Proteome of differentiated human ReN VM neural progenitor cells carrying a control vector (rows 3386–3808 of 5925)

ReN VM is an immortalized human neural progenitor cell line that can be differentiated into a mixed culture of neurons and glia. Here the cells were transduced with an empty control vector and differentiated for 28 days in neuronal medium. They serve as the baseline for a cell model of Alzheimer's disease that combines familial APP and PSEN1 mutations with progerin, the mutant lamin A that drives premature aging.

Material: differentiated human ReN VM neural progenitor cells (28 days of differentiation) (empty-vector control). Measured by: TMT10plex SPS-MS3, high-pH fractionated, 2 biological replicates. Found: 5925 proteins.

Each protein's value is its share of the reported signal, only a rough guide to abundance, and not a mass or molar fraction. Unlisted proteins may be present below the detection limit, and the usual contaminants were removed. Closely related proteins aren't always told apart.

Vacuolar protein sorting-associated protein 26C (VPS26C): 36 ppm; Cytoplasmic aconitate hydratase (ACO1): 36 ppm; Rab5 GDP/GTP exchange factor (RABGEF1): 36 ppm; Syndecan-3 (SDC3): 36 ppm, seen in 1 of 2; Bifunctional polynucleotide phosphatase/kinase (PNKP): 36 ppm, seen in 1 of 2; Acyl-CoA dehydrogenase family member 11 (ACAD11): 36 ppm; Tyrosine-protein phosphatase non-receptor type 12 (PTPN12): 36 ppm; Exopolyphosphatase PRUNE1 (PRUNE1): 36 ppm; Retinaldehyde-binding protein 1 (RLBP1): 36 ppm; Large ribosomal subunit protein uL4m (MRPL4): 36 ppm; Junction-mediating and -regulatory protein (JMY): 36 ppm; Leucyl-cystinyl aminopeptidase (LNPEP): 36 ppm; Protein-lysine N-trimethyltransferase SMYD5 (SMYD5): 36 ppm; Tropomodulin-2 (TMOD2): 35 ppm; Programmed cell death protein 10 (PDCD10): 35 ppm; Mitochondrial fission regulator 1-like (MTFR1L): 35 ppm; Selenoprotein S (SELENOS): 35 ppm; Nuclear envelope integral membrane protein 1 (NEMP1): 35 ppm; Protein bicaudal D homolog 1 (BICD1): 35 ppm; Tumor necrosis factor receptor superfamily member 6 (FAS): 35 ppm; E3 ubiquitin-protein ligase MGRN1 (MGRN1): 35 ppm; Large ribosomal subunit protein bL35m (MRPL35): 35 ppm, seen in 1 of 2; Cell division cycle protein 16 homolog (CDC16): 35 ppm; Prolyl 3-hydroxylase OGFOD1 (OGFOD1): 35 ppm; Tetratricopeptide repeat protein 21B (TTC21B): 35 ppm; AT-rich interactive domain-containing protein 1B (ARID1B): 35 ppm; T-cell immunomodulatory protein (ITFG1): 35 ppm, seen in 1 of 2; Germinal-center associated nuclear protein (MCM3AP): 35 ppm; Regulator of chromosome condensation (RCC1): 35 ppm; PDZ domain-containing protein 11 (PDZD11): 35 ppm.
Leucine-rich repeat-containing protein 41 (LRRC41): 35 ppm; Negative elongation factor E (NELFE): 35 ppm; Tudor and KH domain-containing protein (TDRKH): 35 ppm; Choline kinase alpha (CHKA): 35 ppm; Phosphatidylinositol 4-phosphate 3-kinase C2 domain-containing subunit alpha (PIK3C2A): 35 ppm; Proteasome assembly chaperone 2 (PSMG2): 35 ppm; E3 ubiquitin-protein ligase TRIP12 (TRIP12): 35 ppm; Histone deacetylase 3 (HDAC3): 35 ppm; Intermembrane lipid transfer protein VPS13D (VPS13D): 35 ppm; H(+)/Cl(-) exchange transporter 7 (CLCN7): 35 ppm; CCR4-NOT transcription complex subunit 3 (CNOT3): 35 ppm; Cytosolic Fe-S cluster assembly factor NUBP1 (NUBP1): 35 ppm; Cytochrome b5 type B (CYB5B): 35 ppm; RNA polymerase II subunit A C-terminal domain phosphatase (CTDP1): 35 ppm; Ester hydrolase C11orf54 (C11orf54): 35 ppm; D-beta-hydroxybutyrate dehydrogenase, mitochondrial (BDH1): 35 ppm; DNA-directed RNA polymerase III subunit RPC2 (POLR3B): 35 ppm; Golgi SNAP receptor complex member 2 (GOSR2): 35 ppm, seen in 1 of 2; AP-1 complex subunit sigma-2 (AP1S2): 35 ppm; Glutaminase kidney isoform, mitochondrial (GLS): 35 ppm; Metal transporter CNNM3 (CNNM3): 35 ppm; Arf-GAP with coiled-coil, ANK repeat and PH domain-containing protein 2 (ACAP2): 35 ppm; N-chimaerin (CHN1): 35 ppm; NADH-ubiquinone oxidoreductase chain 2 (MT-ND2): 35 ppm, seen in 1 of 2; Cytochrome c oxidase assembly factor 7 (COA7): 35 ppm; Armadillo-like helical domain-containing protein 3 (ARMH3): 35 ppm; Pterin-4-alpha-carbinolamine dehydratase (PCBD1): 35 ppm; Translational activator of cytochrome c oxidase 1 (TACO1): 35 ppm; Large ribosomal subunit protein bL17m (MRPL17): 35 ppm; UPF0489 protein C5orf22 (C5orf22): 35 ppm.
Solute carrier family 12 member 9 (SLC12A9): 35 ppm; Elongator complex protein 2 (ELP2): 34 ppm; Aldo-keto reductase family 1 member C3 (AKR1C3): 34 ppm, seen in 1 of 2; S phase cyclin A-associated protein in the endoplasmic reticulum (SCAPER): 34 ppm; Queuine tRNA-ribosyltransferase accessory subunit 2 (QTRT2): 34 ppm; Uncharacterized protein C2orf72 (C2orf72): 34 ppm; Golgi integral membrane protein 4 (GOLIM4): 34 ppm; Protein CASP (CUX1): 34 ppm; Bystin (BYSL): 34 ppm; EH domain-containing protein 3 (EHD3): 34 ppm; Proteasome subunit beta type-2 (PSMB2): 34 ppm, seen in 1 of 2; BBSome complex member BBS4 (BBS4): 34 ppm, seen in 1 of 2; 5-oxoprolinase (OPLAH): 34 ppm; Cilia- and flagella-associated protein 20 (CFAP20): 34 ppm; TRPM8 channel-associated factor 1 (TCAF1): 34 ppm; E3 ubiquitin-protein ligase TRIM4 (TRIM4): 34 ppm, seen in 1 of 2; Constitutive coactivator of PPAR-gamma-like protein 2 (FAM120C): 34 ppm; TRIO and F-actin-binding protein (TRIOBP): 34 ppm; Xaa-Pro aminopeptidase 3 (XPNPEP3): 34 ppm; Very long chain fatty acid elongase 2 (ELOVL2): 34 ppm; Store-operated calcium entry-associated regulatory factor (SARAF): 34 ppm; Anoctamin-6 (ANO6): 34 ppm, seen in 1 of 2; Beclin-1 (BECN1): 34 ppm; Protein misato homolog 1 (MSTO1): 34 ppm; Protein CDV3 homolog (CDV3): 34 ppm; Receptor tyrosine-protein kinase erbB-2 (ERBB2): 34 ppm, seen in 1 of 2; Putative DENN domain-containing protein 10 B (DENND10P1): 34 ppm, seen in 1 of 2; tRNA (guanine-N(7)-)-methyltransferase (METTL1): 34 ppm; Transmembrane protein 245 (TMEM245): 34 ppm; Integrator complex subunit 3 (INTS3): 34 ppm.
DnaJ homolog subfamily C member 2 (DNAJC2): 34 ppm, seen in 1 of 2; Probable arginine--tRNA ligase, mitochondrial (RARS2): 34 ppm; Surfeit locus protein 2 (SURF2): 34 ppm, seen in 1 of 2; Dual specificity tyrosine-phosphorylation-regulated kinase 1A (DYRK1A): 34 ppm; Coiled-coil domain-containing protein 66 (CCDC66): 34 ppm, seen in 1 of 2; Putative HERC2-like protein 3 (HERC2P3): 34 ppm, seen in 1 of 2; NEDD4-binding protein 2 (N4BP2): 34 ppm; Cytotoxic granule associated RNA binding protein TIA1 (TIA1): 34 ppm; Ankyrin repeat and MYND domain-containing protein 2 (ANKMY2): 34 ppm; A-kinase anchor protein 8-like (AKAP8L): 33 ppm; Zinc finger protein 330 (ZNF330): 33 ppm; GTP-binding protein 4 (GTPBP4): 33 ppm; Triple functional domain protein (TRIO): 33 ppm; Dynein axonemal assembly factor 10 (DNAAF10): 33 ppm; Neurofibromin (NF1): 33 ppm; Phosphoinositide 3-kinase regulatory subunit 4 (PIK3R4): 33 ppm; Myeloid differentiation primary response protein MyD88 (MYD88): 33 ppm; Oxidation resistance protein 1 (OXR1): 33 ppm; C2 domain-containing protein 5 (C2CD5): 33 ppm; NmrA-like family domain-containing protein 1 (NMRAL1): 33 ppm; Glycosyltransferase 8 domain-containing protein 1 (GLT8D1): 33 ppm; Thioredoxin-like protein 4A (TXNL4A): 33 ppm; Ran-binding protein 9 (RANBP9): 33 ppm; Adhesion G protein-coupled receptor L3 (ADGRL3): 33 ppm; A-kinase anchor protein 9 (AKAP9): 33 ppm; Calbindin (CALB1): 33 ppm; tRNA (adenine(58)-N(1))-methyltransferase, mitochondrial (TRMT61B): 33 ppm; Osteopetrosis-associated transmembrane protein 1 (OSTM1): 33 ppm; DNA topoisomerase 2-beta (TOP2B): 33 ppm; Ral GTPase-activating protein subunit beta (RALGAPB): 33 ppm.
RNA-binding protein 28 (RBM28): 33 ppm, seen in 1 of 2; Man(5)GlcNAc(2)-PP-dolichol translocation protein RFT1 (RFT1): 33 ppm; Regulation of nuclear pre-mRNA domain-containing protein 2 (RPRD2): 33 ppm; DnaJ homolog subfamily C member 17 (DNAJC17): 33 ppm; Serine/threonine-protein kinase MARK2 (MARK2): 33 ppm; Protein DDI1 homolog 2 (DDI2): 33 ppm; Roundabout homolog 1 (ROBO1): 33 ppm; Cullin-associated NEDD8-dissociated protein 2 (CAND2): 33 ppm; Nuclear factor 1 A-type (NFIA): 33 ppm; Epsin-1 (EPN1): 33 ppm; EARP and GARP complex-interacting protein 1 (EIPR1): 33 ppm; Phosphoglycerate mutase 2 (PGAM2): 33 ppm, seen in 1 of 2; WD repeat-containing protein 82 (WDR82): 33 ppm, seen in 1 of 2; Protein spire homolog 1 (SPIRE1): 33 ppm; Transcription factor SOX-2 (SOX2): 33 ppm, seen in 1 of 2; ER degradation-enhancing alpha-mannosidase-like protein 3 (EDEM3): 33 ppm; Tyrosine-protein kinase HCK (HCK): 33 ppm, seen in 1 of 2; Vesicle transport protein USE1 (USE1): 33 ppm; DDB1- and CUL4-associated factor 1 (DCAF1): 33 ppm; Alpha-1,6-mannosyl-glycoprotein 2-beta-N-acetylglucosaminyltransferase (MGAT2): 33 ppm, seen in 1 of 2; Pre-mRNA-splicing factor ATP-dependent RNA helicase DHX16 (DHX16): 33 ppm; Intersectin-1 (ITSN1): 33 ppm, seen in 1 of 2; Charged multivesicular body protein 2b (CHMP2B): 33 ppm; Protein O-glucosyltransferase 2 (POGLUT2): 33 ppm; SAP30-binding protein (SAP30BP): 33 ppm; Squalene monooxygenase (SQLE): 33 ppm; Tubulin epsilon chain (TUBE1): 33 ppm; Heat shock-related 70 kDa protein 2 (HSPA2): 33 ppm; E3 ubiquitin-protein ligase TRIM33 (TRIM33): 33 ppm; Peptidyl-prolyl cis-trans isomerase FKBP1A (FKBP1A): 33 ppm.
Activity-dependent neuroprotector homeobox protein (ADNP): 32 ppm, seen in 1 of 2; Cartilage-associated protein (CRTAP): 32 ppm; Integrator complex subunit 8 (INTS8): 32 ppm; Cleavage and polyadenylation specificity factor subunit 1 (CPSF1): 32 ppm; Guanine nucleotide-binding protein G(I)/G(S)/G(O) subunit gamma-4 (GNG4): 32 ppm; Iron-sulfur cluster assembly 1 homolog, mitochondrial (ISCA1): 32 ppm; Phosphorylase b kinase regulatory subunit alpha, liver isoform (PHKA2): 32 ppm, seen in 1 of 2; Guided entry of tail-anchored proteins factor 1 (GET1): 32 ppm; UPF0696 protein C11orf68 (C11orf68): 32 ppm; Large ribosomal subunit protein bL21m (MRPL21): 32 ppm; Cytospin-A (SPECC1L): 32 ppm; Dynamin-1 (DNM1): 32 ppm; WD repeat and FYVE domain-containing protein 3 (WDFY3): 32 ppm; Tripartite motif-containing protein 5 (TRIM5): 32 ppm; Telomere length regulation protein TEL2 homolog (TELO2): 32 ppm; Adipose-secreted signaling protein (ADISSP): 32 ppm; Phospholipid transfer protein (PLTP): 32 ppm; Transmembrane protein 201 (TMEM201): 32 ppm; Pumilio homolog 3 (PUM3): 32 ppm; Cytoplasmic tRNA 2-thiolation protein 2 (CTU2): 32 ppm; Bcl-2 homologous antagonist/killer (BAK1): 32 ppm; HEAT repeat-containing protein 6 (HEATR6): 32 ppm; Elongator complex protein 5 (ELP5): 32 ppm; Dynein light chain 2, cytoplasmic (DYNLL2): 32 ppm; Ragulator complex protein LAMTOR5 (LAMTOR5): 32 ppm, seen in 1 of 2; COMM domain-containing protein 7 (COMMD7): 32 ppm; SPARC-related modular calcium-binding protein 1 (SMOC1): 32 ppm, seen in 1 of 2; Nucleolar protein 9 (NOP9): 32 ppm; Alpha-taxilin (TXLNA): 32 ppm; F-box only protein 30 (FBXO30): 32 ppm.
Protein phosphatase 1F (PPM1F): 32 ppm; Focadhesin (FOCAD): 32 ppm; Cullin-7 (CUL7): 32 ppm; Transformer-2 protein homolog beta (TRA2B): 32 ppm, seen in 1 of 2; Exosome complex component RRP42 (EXOSC7): 32 ppm; Methylmalonic aciduria type A protein, mitochondrial (MMAA): 32 ppm; ADP-ribose glycohydrolase MACROD2 (MACROD2): 32 ppm; Neural cell adhesion molecule L1 (L1CAM): 32 ppm; Zinc finger protein ubi-d4 (DPF2): 32 ppm; Neutral cholesterol ester hydrolase 1 (NCEH1): 32 ppm; Transcription factor E2F5 (E2F5): 31 ppm, seen in 1 of 2; Mitochondrial fission process protein 1 (MTFP1): 31 ppm; Small ribosomal subunit protein uS11m (MRPS11): 31 ppm; Bifunctional coenzyme A synthase (COASY): 31 ppm; Procollagen-lysine,2-oxoglutarate 5-dioxygenase 2 (PLOD2): 31 ppm; DISP complex protein LRCH3 (LRCH3): 31 ppm; Mitotic spindle assembly checkpoint protein MAD2A (MAD2L1): 31 ppm; Integrator complex subunit 7 (INTS7): 31 ppm; Glycoprotein endo-alpha-1,2-mannosidase-like protein (MANEAL): 31 ppm, seen in 1 of 2; DnaJ homolog subfamily B member 2 (DNAJB2): 31 ppm; FAS-associated death domain protein (FADD): 31 ppm; Inositol 1,4,5-trisphosphate-gated calcium channel ITPR1 (ITPR1): 31 ppm; Erbin (ERBIN): 31 ppm; Threonylcarbamoyladenosine tRNA methylthiotransferase (CDKAL1): 31 ppm; Protein IWS1 homolog (IWS1): 31 ppm; Casein kinase I isoform epsilon (CSNK1E): 31 ppm, seen in 1 of 2; Transmembrane and coiled-coil domains protein 1 (TMCC1): 31 ppm; LIM and cysteine-rich domains protein 1 (LMCD1): 31 ppm; Protein 4.1 (EPB41): 31 ppm; Histone acetyltransferase KAT8 (KAT8): 31 ppm, seen in 1 of 2.
Thioredoxin domain-containing protein 9 (TXNDC9): 31 ppm; Intraflagellar transport protein 20 homolog (IFT20): 31 ppm, seen in 1 of 2; Sortilin-related receptor (SORL1): 31 ppm; HBS1-like protein (HBS1L): 31 ppm; Protein arginine methyltransferase NDUFAF7, mitochondrial (NDUFAF7): 31 ppm; EVI5-like protein (EVI5L): 31 ppm; Pantothenate kinase 3 (PANK3): 31 ppm, seen in 1 of 2; Replication factor C subunit 2 (RFC2): 31 ppm; Microtubule-associated protein 1S (MAP1S): 31 ppm; HIRA-interacting protein 3 (HIRIP3): 31 ppm; 1-phosphatidylinositol 4,5-bisphosphate phosphodiesterase beta-3 (PLCB3): 31 ppm; Atlastin-2 (ATL2): 31 ppm; EKC/KEOPS complex subunit LAGE3 (LAGE3): 31 ppm; Striatin-4 (STRN4): 31 ppm; Protein arginine N-methyltransferase 2 (PRMT2): 31 ppm; Acidic fibroblast growth factor intracellular-binding protein (FIBP): 31 ppm, seen in 1 of 2; Protein ENL (MLLT1): 31 ppm, seen in 1 of 2; Polypeptide N-acetylgalactosaminyltransferase 1 (GALNT1): 31 ppm; tRNA endonuclease ANKZF1 (ANKZF1): 31 ppm; Leucine-rich repeat-containing protein 20 (LRRC20): 31 ppm; GA-binding protein alpha chain (GABPA): 31 ppm; Eukaryotic translation initiation factor 4E-binding protein 1 (EIF4EBP1): 30 ppm; Target of rapamycin complex subunit LST8 (MLST8): 30 ppm; Intraflagellar transport protein 122 homolog (IFT122): 30 ppm; Gasdermin-D (GSDMD): 30 ppm; Splicing regulator SDE2 (SDE2): 30 ppm, seen in 1 of 2; Protein sel-1 homolog 1 (SEL1L): 30 ppm; Endonuclease 8-like 2 (NEIL2): 30 ppm, seen in 1 of 2; SURP and G-patch domain-containing protein 2 (SUGP2): 30 ppm; tRNA (guanine(37)-N(1))-methyltransferase (TRMT5): 30 ppm.
Protein OSCP1 (OSCP1): 30 ppm; Pleiotropic regulator 1 (PLRG1): 30 ppm, seen in 1 of 2; Stromal cell-derived factor 2-like protein 1 (SDF2L1): 30 ppm; Phosphopantothenate--cysteine ligase (PPCS): 30 ppm, seen in 1 of 2; Anaphase-promoting complex subunit 1 (ANAPC1): 30 ppm; [F-actin]-monooxygenase MICAL1 (MICAL1): 30 ppm; Eukaryotic translation initiation factor 4E type 2 (EIF4E2): 30 ppm, seen in 1 of 2; Protein kinase C iota type (PRKCI): 30 ppm; Phosphoglycerate kinase 2 (PGK2): 30 ppm, seen in 1 of 2; Synaptosomal-associated protein 29 (SNAP29): 30 ppm; HEAT repeat-containing protein 3 (HEATR3): 30 ppm, seen in 1 of 2; Autophagy-related protein 16-1 (ATG16L1): 30 ppm; Protein ARK2N (ARK2N): 30 ppm; Nucleoporin Nup37 (NUP37): 30 ppm, seen in 1 of 2; Single-stranded DNA-binding protein 2 (SSBP2): 30 ppm; Protein AAR2 homolog (AAR2): 30 ppm, seen in 1 of 2; Protocadherin gamma-C3 (PCDHGC3): 30 ppm; Armadillo repeat-containing protein 8 (ARMC8): 30 ppm; Eukaryotic translation initiation factor 2D (EIF2D): 30 ppm; A-type voltage-gated potassium channel KCND3 (KCND3): 30 ppm, seen in 1 of 2; General transcription factor 3C polypeptide 2 (GTF3C2): 30 ppm; Transmembrane protein 179B (TMEM179B): 30 ppm; Peptidyl-prolyl cis-trans isomerase G (PPIG): 30 ppm; GATOR1 complex protein NPRL2 (NPRL2): 30 ppm, seen in 1 of 2; Adenosine 5'-monophosphoramidase HINT3 (HINT3): 30 ppm; REST corepressor 1 (RCOR1): 30 ppm, seen in 1 of 2; Bromodomain-containing protein 8 (BRD8): 30 ppm; General transcription factor 3C polypeptide 5 (GTF3C5): 30 ppm; Mitochondrial ribonuclease P catalytic subunit (PRORP): 30 ppm, seen in 1 of 2; Transformation/transcription domain-associated protein (TRRAP): 30 ppm.
Immunoglobulin-binding protein 1 (IGBP1): 30 ppm; Protein tweety homolog 3 (TTYH3): 30 ppm; Formin-2 (FMN2): 30 ppm; Protein PML (PML): 30 ppm; ATP-dependent zinc metalloprotease YME1L1 (YME1L1): 30 ppm; Kelch repeat and BTB domain-containing protein 6 (KBTBD6): 30 ppm; Ribonuclease P protein subunit p29 (POP4): 30 ppm; Septin-6 (SEPTIN6): 29 ppm; Nuclear factor 1 B-type (NFIB): 29 ppm, seen in 1 of 2; Golgin subfamily A member 7 (GOLGA7): 29 ppm, seen in 1 of 2; Leptin receptor gene-related protein (LEPROT): 29 ppm; Molybdopterin synthase sulfur carrier subunit (MOCS2): 29 ppm; Transcription initiation factor IIB (GTF2B): 29 ppm; Rabenosyn-5 (RBSN): 29 ppm; Tetratricopeptide repeat protein 39C (TTC39C): 29 ppm; E3 ubiquitin-protein ligase PDZRN3 (PDZRN3): 29 ppm, seen in 1 of 2; Notchless protein homolog 1 (NLE1): 29 ppm; Small ribosomal subunit protein mS34 (MRPS34): 29 ppm; E3 SUMO-protein ligase PIAS2 (PIAS2): 29 ppm, seen in 1 of 2; NADH-ubiquinone oxidoreductase chain 5 (MT-ND5): 29 ppm; Mitochondrial inner membrane m-AAA protease component paraplegin (SPG7): 29 ppm; F-box/LRR-repeat protein 20 (FBXL20): 29 ppm; Intraflagellar transport protein 25 homolog (IFT25): 29 ppm; DDB1- and CUL4-associated factor 5 (DCAF5): 29 ppm; Methylthioribose-1-phosphate isomerase (MRI1): 29 ppm; Caspase-6 (CASP6): 29 ppm; Thialysine N-epsilon-acetyltransferase (SAT2): 29 ppm, seen in 1 of 2; Nicotinate phosphoribosyltransferase (NAPRT): 29 ppm; Lysine-specific histone demethylase 1A (KDM1A): 29 ppm; F-actin-uncapping protein LRRC16A (CARMIL1): 29 ppm.
WD repeat-containing protein 37 (WDR37): 29 ppm; Excitatory amino acid transporter 2 (SLC1A2): 29 ppm; Trafficking protein particle complex subunit 2-like protein (TRAPPC2L): 29 ppm; 5'-AMP-activated protein kinase catalytic subunit alpha-1 (PRKAA1): 29 ppm; Signal-induced proliferation-associated 1-like protein 1 (SIPA1L1): 29 ppm; Optineurin (OPTN): 29 ppm; Small ribosomal subunit protein uS2m (MRPS2): 29 ppm; Heat shock 70 kDa protein 14 (HSPA14): 29 ppm; Protein HGH1 homolog (HGH1): 29 ppm; N-acetylgalactosaminyltransferase 7 (GALNT7): 29 ppm; Pre-mRNA-splicing factor RBM22 (RBM22): 29 ppm; Lipid scramblase CLPTM1L (CLPTM1L): 29 ppm; Mediator of RNA polymerase II transcription subunit 17 (MED17): 29 ppm; All-trans retinoic acid-induced differentiation factor (ATRAID): 29 ppm, seen in 1 of 2; Cohesin subunit SA-2 (STAG2): 29 ppm, seen in 1 of 2; Sorting nexin-7 (SNX7): 29 ppm, seen in 1 of 2; Glutathione-specific gamma-glutamylcyclotransferase 2 (CHAC2): 29 ppm, seen in 1 of 2; Torsin-1B (TOR1B): 29 ppm, seen in 1 of 2; Telomere-associated protein RIF1 (RIF1): 29 ppm; Adenylate kinase isoenzyme 6 (AK6): 29 ppm; Inositol-trisphosphate 3-kinase B (ITPKB): 29 ppm; Ubiquitin-fold modifier-conjugating enzyme 1 (UFC1): 29 ppm, seen in 1 of 2; Ribosome biogenesis protein BOP1 (BOP1): 29 ppm; RUN and FYVE domain-containing protein 2 (RUFY2): 29 ppm; Replication factor C subunit 3 (RFC3): 29 ppm; Mitofusin-1 (MFN1): 28 ppm; Mitogen-activated protein kinase 10 (MAPK10): 28 ppm; TOX high mobility group box family member 4 (TOX4): 28 ppm, seen in 1 of 2; Protein Njmu-R1 (C17orf75): 28 ppm; Endoplasmic reticulum aminopeptidase 2 (ERAP2): 28 ppm.
RNA N(6)-adenosine-methyltransferase METTL16 (METTL16): 28 ppm; Phosphatidylinositol 4-kinase alpha (PI4KA): 28 ppm; E3 ubiquitin-protein ligase listerin (LTN1): 28 ppm; Ankyrin repeat domain-containing protein 50 (ANKRD50): 28 ppm; Tetraspanin-14 (TSPAN14): 28 ppm; E3 ubiquitin-protein ligase ARIH2 (ARIH2): 28 ppm; Receptor expression-enhancing protein 3 (REEP3): 28 ppm, seen in 1 of 2; Phosphatidylinositol-3-phosphate phosphatase MTMR1 (MTMR1): 28 ppm; Baculoviral IAP repeat-containing protein 2 (BIRC2): 28 ppm; Guanine nucleotide-binding protein G(z) subunit alpha (GNAZ): 28 ppm; Wings apart-like protein homolog (WAPL): 28 ppm, seen in 1 of 2; Histone H2AX (H2AX): 28 ppm, seen in 1 of 2; ADP-dependent glucokinase (ADPGK): 28 ppm; Ribosome biogenesis protein NOP53 (NOP53): 28 ppm; Anaphase-promoting complex subunit 2 (ANAPC2): 28 ppm; AP-5 complex subunit zeta-1 (AP5Z1): 28 ppm; Sequestosome-1 (SQSTM1): 28 ppm; Probable ATP-dependent RNA helicase DDX27 (DDX27): 28 ppm; Receptor-interacting serine/threonine-protein kinase 1 (RIPK1): 28 ppm; Glutamate-rich WD repeat-containing protein 1 (GRWD1): 28 ppm; Cyclin-dependent kinase 2 (CDK2): 28 ppm; SPRY domain-containing protein 7 (SPRYD7): 28 ppm; Regulator of nonsense transcripts 3B (UPF3B): 28 ppm; E3 ubiquitin-protein ligase RNF123 (RNF123): 28 ppm; Methionine aminopeptidase 1 (METAP1): 28 ppm; Protein PRRC2C (PRRC2C): 28 ppm; GPALPP motifs-containing protein 1 (GPALPP1): 28 ppm, seen in 1 of 2; COMM domain-containing protein 2 (COMMD2): 28 ppm; Transmembrane protein 115 (TMEM115): 28 ppm; Phospholipid scramblase 3 (PLSCR3): 28 ppm.
ATPase MORC2 (MORC2): 28 ppm; Tuberin (TSC2): 28 ppm; Adhesion G-protein coupled receptor V1 (ADGRV1): 28 ppm; Serine/threonine-protein phosphatase CPPED1 (CPPED1): 28 ppm, seen in 1 of 2; Poly(A) RNA polymerase, mitochondrial (MTPAP): 28 ppm; GTP-binding protein Di-Ras2 (DIRAS2): 28 ppm; Glutamyl-tRNA(Gln) amidotransferase subunit C, mitochondrial (GATC): 28 ppm; Transmembrane protein 120A (TMEM120A): 28 ppm; UBX domain-containing protein 6 (UBXN6): 28 ppm; Tyrosine--tRNA ligase, mitochondrial (YARS2): 28 ppm; RNA-binding protein Raly (RALY): 28 ppm, seen in 1 of 2; Charged multivesicular body protein 6 (CHMP6): 28 ppm; Ribosome quality control complex subunit TCF25 (TCF25): 27 ppm; Vacuolar fusion protein CCZ1 homolog B (CCZ1B): 27 ppm, seen in 1 of 2; Pyruvate kinase PKLR (PKLR): 27 ppm, seen in 1 of 2; Intraflagellar transport protein 81 homolog (IFT81): 27 ppm; Ubiquitin-protein ligase E3C (UBE3C): 27 ppm; TNF receptor-associated factor 2 (TRAF2): 27 ppm; NADPH-dependent 3-demethoxyubiquinone 3-hydroxylase, mitochondrial (COQ7): 27 ppm; BPTF-associated chromatin complex component 1 (BACC1): 27 ppm, seen in 1 of 2; FUN14 domain-containing protein 2 (FUNDC2): 27 ppm; THO complex subunit 7 (THOC7): 27 ppm, seen in 1 of 2; Ribosomal protein eL22-like (RPL22L1): 27 ppm, seen in 1 of 2; Anaphase-promoting complex subunit 7 (ANAPC7): 27 ppm, seen in 1 of 2; E3 ubiquitin-protein ligase RNF185 (RNF185): 27 ppm, seen in 1 of 2; Phosphatidylinositol 4,5-bisphosphate 3-kinase catalytic subunit alpha isoform (PIK3CA): 27 ppm; Serine/threonine-protein kinase PAK 4 (PAK4): 27 ppm, seen in 1 of 2; Dedicator of cytokinesis protein 3 (DOCK3): 27 ppm; Transmembrane protein 70, mitochondrial (TMEM70): 27 ppm, seen in 1 of 2; Protein C-mannosyl-transferase DPY19L3 (DPY19L3): 27 ppm.
Probable phospholipid-transporting ATPase IIB (ATP9B): 27 ppm, seen in 1 of 2; EPM2A-interacting protein 1 (EPM2AIP1): 27 ppm; C-Jun-amino-terminal kinase-interacting protein 3 (MAPK8IP3): 27 ppm; NEDD8 ultimate buster 1 (NUB1): 27 ppm; ARF GTPase-activating protein GIT2 (GIT2): 27 ppm; La-related protein 4B (LARP4B): 27 ppm; Probable thioesterase PNKD (PNKD): 27 ppm; Mitochondrial import inner membrane translocase subunit Tim8 A (TIMM8A): 27 ppm; Zinc finger protein 428 (ZNF428): 27 ppm; Calcium-transporting ATPase type 2C member 1 (ATP2C1): 27 ppm; E3 ubiquitin-protein ligase MARCHF5 (MARCHF5): 27 ppm; Myotubularin-related protein 9 (MTMR9): 27 ppm; Disco-interacting protein 2 homolog C (DIP2C): 27 ppm; Polyprenol dehydrogenase (DHRSX): 27 ppm; Caspase-7 (CASP7): 27 ppm; Peptide deformylase, mitochondrial (PDF): 27 ppm; Nucleolar complex protein 3 homolog (NOC3L): 27 ppm; Phosphatidate phosphatase LPIN2 (LPIN2): 27 ppm, seen in 1 of 2; Kinesin-like protein KIF3A (KIF3A): 27 ppm; Fasciculation and elongation protein zeta-2 (FEZ2): 27 ppm; CDKN2A-interacting protein (CDKN2AIP): 27 ppm; E3 ubiquitin-protein ligase KCMF1 (KCMF1): 27 ppm; Snurportin-1 (SNUPN): 27 ppm; Oligophrenin-1 (OPHN1): 27 ppm; Receptor-interacting serine/threonine-protein kinase 2 (RIPK2): 27 ppm; cGMP-dependent 3',5'-cyclic phosphodiesterase (PDE2A): 27 ppm; Integral membrane protein DGCR2/IDD (DGCR2): 27 ppm, seen in 1 of 2; Serine/threonine-protein kinase RIO2 (RIOK2): 27 ppm; Merlin (NF2): 27 ppm; Gem-associated protein 8 (GEMIN8): 27 ppm.
F-box only protein 21 (FBXO21): 27 ppm; Carbamoyl-phosphate synthase [ammonia], mitochondrial (CPS1): 27 ppm, seen in 1 of 2; Nonsense-mediated mRNA decay factor SMG8 (SMG8): 27 ppm.